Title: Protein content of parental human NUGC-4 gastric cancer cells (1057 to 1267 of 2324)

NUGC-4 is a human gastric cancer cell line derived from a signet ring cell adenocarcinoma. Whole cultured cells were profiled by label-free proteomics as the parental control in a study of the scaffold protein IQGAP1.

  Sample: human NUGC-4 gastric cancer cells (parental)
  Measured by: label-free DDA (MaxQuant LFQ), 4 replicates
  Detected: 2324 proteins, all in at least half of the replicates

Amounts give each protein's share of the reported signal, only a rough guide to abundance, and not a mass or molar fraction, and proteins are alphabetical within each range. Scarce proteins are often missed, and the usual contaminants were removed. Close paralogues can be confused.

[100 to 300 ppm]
Gene	Protein
AGPAT2	1-acyl-sn-glycerol-3-phosphate acyltransferase beta
AHCY	Adenosylhomocysteinase
ATP6V1C1	V-type proton ATPase subunit C 1
ATP6V1G1	V-type proton ATPase subunit G 1
COA3	Cytochrome c oxidase assembly factor 3 homolog, mitochondrial
DHRS7	Dehydrogenase/reductase SDR family member 7
DNAJC19	Mitochondrial import inner membrane translocase subunit TIM14
EIF3H	Eukaryotic translation initiation factor 3 subunit H
EMC8	ER membrane protein complex subunit 8
FKBP1A	Peptidyl-prolyl cis-trans isomerase FKBP1A
FKBP8	Peptidyl-prolyl cis-trans isomerase FKBP8
FUBP3	Far upstream element-binding protein 3
IDH1	Isocitrate dehydrogenase [NADP] cytoplasmic
KPNA2	Importin subunit alpha-1
LMO7	LIM domain only protein 7
M6PR	Cation-dependent mannose-6-phosphate receptor
MDH1	Malate dehydrogenase, cytoplasmic
PSME3	Proteasome activator complex subunit 3
RAB34	Ras-related protein Rab-34
RMDN3	Regulator of microtubule dynamics protein 3
SCARB2	Lysosome membrane protein 2
SCYL2	SCY1-like protein 2
STX12	Syntaxin-12
TNPO1	Transportin-1
TUBA1C	Tubulin alpha-1C chain
ZW10	Centromere/kinetochore protein zw10 homolog

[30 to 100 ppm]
Gene	Name
AARS1	Alanine--tRNA ligase, cytoplasmic
ABCB7	Iron-sulfur clusters transporter ABCB7, mitochondrial
ABI1	Abl interactor 1
ACAD10	Acyl-CoA dehydrogenase family member 10
AGMAT	Guanidino acid hydrolase, mitochondrial
AHCYL2	Adenosylhomocysteinase 3
AHSA1	Activator of 90 kDa heat shock protein ATPase homolog 1
APRT	Adenine phosphoribosyltransferase
AQP5	Aquaporin-5
ARFIP1	Arfaptin-1
ARL8A	ADP-ribosylation factor-like protein 8A
BAIAP2L1	BAR/IMD domain-containing adapter protein 2-like 1
BPNT1	3'(2'),5'-bisphosphate nucleotidase 1
BRI3BP	BRI3-binding protein
CAPNS1	Calpain small subunit 1
CDC37	Hsp90 co-chaperone Cdc37
CDK1	Cyclin-dependent kinase 1
CERS6	Ceramide synthase 6
CHMP4B	Charged multivesicular body protein 4b
CHORDC1	Cysteine and histidine-rich domain-containing protein 1
CLPTM1L	Lipid scramblase CLPTM1L
CMC1	COX assembly mitochondrial protein homolog
COA6	Cytochrome c oxidase assembly factor 6 homolog
COMTD1	Catechol O-methyltransferase domain-containing protein 1
COPZ1	Coatomer subunit zeta-1
COTL1	Coactosin-like protein
COX11	Cytochrome c oxidase assembly protein COX11, mitochondrial
CPD	Carboxypeptidase D
CSNK1A1	Casein kinase I isoform alpha
DCXR	L-xylulose reductase
DDX21	Nucleolar RNA helicase 2
DERL2	Derlin-2
DHRS3	Short-chain dehydrogenase/reductase 3
DHRS4	Dehydrogenase/reductase SDR family member 4
DHX15	ATP-dependent RNA helicase DHX15
DNAJC8	DnaJ homolog subfamily C member 8
EIF1AX/EIF1AY	Eukaryotic translation initiation factor 1A, X-chromosomal
EIF2S2	Eukaryotic translation initiation factor 2 subunit 2
EIF3G	Eukaryotic translation initiation factor 3 subunit G
EIF4E	Eukaryotic translation initiation factor 4E
EIF5	Eukaryotic translation initiation factor 5
ENTPD5	Nucleoside diphosphate phosphatase ENTPD5
ETFDH	Electron transfer flavoprotein-ubiquinone oxidoreductase, mitochondrial
FAM210A	Protein FAM210A
FBL	rRNA 2'-O-methyltransferase fibrillarin
FKBP15	FK506-binding protein 15
FKBP9	Peptidyl-prolyl cis-trans isomerase FKBP9
FMC1/LUC7L2	Protein FMC1 homolog
FN1	Fibronectin
FNDC3B	Fibronectin type III domain-containing protein 3B
FUS	RNA-binding protein FUS
FXYD3	FXYD domain-containing ion transport regulator 3
G3BP2	Ras GTPase-activating protein-binding protein 2
GALNT1	Polypeptide N-acetylgalactosaminyltransferase 1
GALNT2	Polypeptide N-acetylgalactosaminyltransferase 2
GHITM	Growth hormone-inducible transmembrane protein
GLRX3	Glutaredoxin-3
GMPS	GMP synthase [glutamine-hydrolyzing]
GPAA1	GPI-anchor transamidase component GPAA1
GPAT3	Glycerol-3-phosphate acyltransferase 3
GRIPAP1	GRIP1-associated protein 1
GSPT1	Eukaryotic peptide chain release factor GTP-binding subunit ERF3A
GTF2F2	General transcription factor IIF subunit 2
H2AZ2/H2AZ1	Histone H2A.V
HNRNPL	Heterogeneous nuclear ribonucleoprotein L
HSPA4	Heat shock 70 kDa protein 4
HUWE1	E3 ubiquitin-protein ligase HUWE1
IDH3A	Isocitrate dehydrogenase [NAD] subunit alpha, mitochondrial
IDH3B	Isocitrate dehydrogenase [NAD] subunit beta, mitochondrial
IGF2R	Cation-independent mannose-6-phosphate receptor
ITPRID2	Protein ITPRID2
KPNA6/KPNA5	Importin subunit alpha-7
KRAS	GTPase KRas
LAMTOR2	Ragulator complex protein LAMTOR2
LAP3	Cytosol aminopeptidase
LCLAT1	Lysocardiolipin acyltransferase 1
LPCAT2	Lysophosphatidylcholine acyltransferase 2
LSG1	Large subunit GTPase 1 homolog
LSR	Lipolysis-stimulated lipoprotein receptor
MAIP1	m-AAA protease-interacting protein 1, mitochondrial
MATR3	Matrin-3
MICU1	Calcium uptake protein 1, mitochondrial
MME	Neprilysin
MPC2	Mitochondrial pyruvate carrier 2
MRPL1	Large ribosomal subunit protein uL1m
MRPL11	Large ribosomal subunit protein uL11m
MRPL13	Large ribosomal subunit protein uL13m
MRPL16	Large ribosomal subunit protein uL16m
MRPL3	Large ribosomal subunit protein uL3m
MRPL37	Large ribosomal subunit protein mL37
MRPL38	Large ribosomal subunit protein mL38
MRPL39	Large ribosomal subunit protein mL39
MRPL40	Large ribosomal subunit protein mL40
MRPL41	Large ribosomal subunit protein mL41
MRPL43	Large ribosomal subunit protein mL43
MRPL45	Large ribosomal subunit protein mL45
MRPL54	Large ribosomal subunit protein mL54
MRPS7	Small ribosomal subunit protein uS7m
MT-ND5	NADH-ubiquinone oxidoreductase chain 5
MTIF2	Translation initiation factor IF-2, mitochondrial
MYO15B	Unconventional myosin-XVB
MYO19	Unconventional myosin-XIX
MYO5B	Unconventional myosin-Vb
MYO6	Unconventional myosin-VI
NDUFB5	NADH dehydrogenase [ubiquinone] 1 beta subcomplex subunit 5, mitochondrial
NDUFS7	NADH dehydrogenase [ubiquinone] iron-sulfur protein 7, mitochondrial
NPLOC4	Nuclear protein localization protein 4 homolog
NT5C3A	Cytosolic 5'-nucleotidase 3A
NUP88	Nuclear pore complex protein Nup88
PAFAH1B1	Platelet-activating factor acetylhydrolase IB subunit beta
PCMT1	Protein-L-isoaspartate(D-aspartate) O-methyltransferase
PDCD10	Programmed cell death protein 10
PDCD6	Programmed cell death protein 6
PDHA1	Pyruvate dehydrogenase E1 component subunit alpha, somatic form, mitochondrial
PECR	Peroxisomal trans-2-enoyl-CoA reductase
PEX3	Peroxisomal biogenesis factor 3
PIGG	GPI ethanolamine phosphate transferase 2, catalytic subunit
PIGO	GPI ethanolamine phosphate transferase 3, catalytic subunit
PIGT	GPI-anchor transamidase component PIGT
PLCB3	1-phosphatidylinositol 4,5-bisphosphate phosphodiesterase beta-3
PLGRKT	Plasminogen receptor (KT)
PMPCB	Mitochondrial-processing peptidase subunit beta
PPP1R13L	RelA-associated inhibitor
PRPF19	Pre-mRNA-processing factor 19
PRRC2C	Protein PRRC2C
PSMA1	Proteasome subunit alpha type-1
PSMA6	Proteasome subunit alpha type-6
PSMB1	Proteasome subunit beta type-1
PSMD12	26S proteasome non-ATPase regulatory subunit 12
PSMD6	26S proteasome non-ATPase regulatory subunit 6
PSMD7	26S proteasome non-ATPase regulatory subunit 7
PSMD8	26S proteasome non-ATPase regulatory subunit 8
PTPN23	Tyrosine-protein phosphatase non-receptor type 23
PYCARD	Apoptosis-associated speck-like protein containing a CARD
QSOX1	Sulfhydryl oxidase 1
RBMX/RBMXL1	RNA-binding motif protein, X chromosome
REEP5	Receptor expression-enhancing protein 5
RHOF	Rho-related GTP-binding protein RhoF
ROCK2	Rho-associated protein kinase 2
RRAS	Ras-related protein R-Ras
S100A13	Protein S100-A13
S100A6	Protein S100-A6
SARNP	SAP domain-containing ribonucleoprotein
SBDS	Ribosome maturation protein SBDS
SCCPDH	Saccharopine dehydrogenase-like oxidoreductase
SCFD2	Sec1 family domain-containing protein 2
SDF2	Stromal cell-derived factor 2
SELENOI	Ethanolaminephosphotransferase 1
SH3KBP1	SH3 domain-containing kinase-binding protein 1
SLC35A1	CMP-sialic acid transporter
SLC37A4	Glucose-6-phosphate exchanger SLC37A4
SPCS3	Signal peptidase complex subunit 3
SRP9	Signal recognition particle 9 kDa protein
SRSF7	Serine/arginine-rich splicing factor 7
SSRP1	FACT complex subunit SSRP1
SUPV3L1	ATP-dependent RNA helicase SUPV3L1, mitochondrial
SURF1	Surfeit locus protein 1
SYNE2	Nesprin-2
TARS1	Threonine--tRNA ligase 1, cytoplasmic
TIMMDC1	Complex I assembly factor TIMMDC1, mitochondrial
TM9SF4	Transmembrane 9 superfamily member 4
TMC4	Voltage-gated chloride channel TMC4
TMEM11	Transmembrane protein 11, mitochondrial
TMEM263	Transmembrane protein 263
TMEM41A	Transmembrane protein 41A
TOMM22	Mitochondrial import receptor subunit TOM22 homolog
TOR1A	Torsin-1A
TP53I11	Tumor protein p53-inducible protein 11
TPP1	Tripeptidyl-peptidase 1
TPT1	Translationally-controlled tumor protein
TRMT10C	tRNA methyltransferase 10 homolog C
TXNRD1	Thioredoxin reductase 1, cytoplasmic
UBE2L3	Ubiquitin-conjugating enzyme E2 L3
UBR4	E3 ubiquitin-protein ligase UBR4
UFSP2	Ufm1-specific protease 2
UGT8	2-hydroxyacylsphingosine 1-beta-galactosyltransferase
UPF1	Regulator of nonsense transcripts 1
VMA21	Vacuolar ATPase assembly integral membrane protein VMA21
WARS1	Tryptophan--tRNA ligase, cytoplasmic
YARS2	Tyrosine--tRNA ligase, mitochondrial
YIPF4	Protein YIPF4
YWHAH	14-3-3 protein eta
ZC3HAV1	Zinc finger CCCH-type antiviral protein 1
ZFPL1	Zinc finger protein-like 1
ZNF185	Zinc finger protein 185